Coiled-coil domain containing 6 (CCDC6), Sus scrofa

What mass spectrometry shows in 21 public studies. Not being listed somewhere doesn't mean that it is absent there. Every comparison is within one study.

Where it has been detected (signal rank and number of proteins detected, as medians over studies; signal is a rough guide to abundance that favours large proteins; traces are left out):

* endometrium  no. 670 of 5100 (1 study)
* oocytes  no. 460 of 1700 (1 study)
* granulosa cells  no. 790 of 3700 (2 studies, 670 to 900)
* stomach fundus  no. 650 of 2400 (1 study)
* anterior pituitary cells  no. 1100 of 6400 (1 study)
* pancreatic ductal organoids  no. 1900 of 8300 (1 study)
* fermented sausage (Sus scrofa with Lactococcus lactis)  no. 960 of 1900 (1 study)
* pancreas  no. 1800 of 6500 (2 studies)
* caudate nucleus  no. 1600 of 5100 (1 study)
* cerebral cortex  no. 1600 of 4600 (1 study)
* left ventricle  no. 1800 of 5000 (1 study)
* kidney  no. 1500 of 3300 (1 study)
* ileum  no. 1600 of 3300 (1 study)
* breast  no. 1300 of 2200 (1 study)
* right ventricle  no. 2100 of 5000 (1 study)
* stomach pylorus  no. 1700 of 3000 (1 study)
* IPEC-J2 cells  no. 1400 of 2000 (1 study)
* lung  no. 2200 of 4600 (1 study)
* duodenum  no. 2000 of 3500 (1 study)
* left atrium  no. 2500 of 5200 (1 study)
* right atrium  no. 2500 of 5200 (1 study)
* longissimus dorsi muscle  no. 2500 of 5100 (1 study)
* distal colon  no. 2100 of 3200 (1 study)
* cecum  no. 2300 of 3500 (1 study)
* pituitary gland  no. 3100 of 6400 (1 study)
* lung  no. 3100 of 6100 (1 study)
* liver  no. 3100 of 5600 (1 study)

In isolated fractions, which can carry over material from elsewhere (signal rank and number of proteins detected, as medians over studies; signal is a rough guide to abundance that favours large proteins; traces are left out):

* kidney, cytosol  no. 230 of 1600 (1 study)

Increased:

* 6 months vs 0 months old, small-body Lijiang pigs, in longissimus dorsi muscle of small-body Lijiang pigs: 2x (n=3)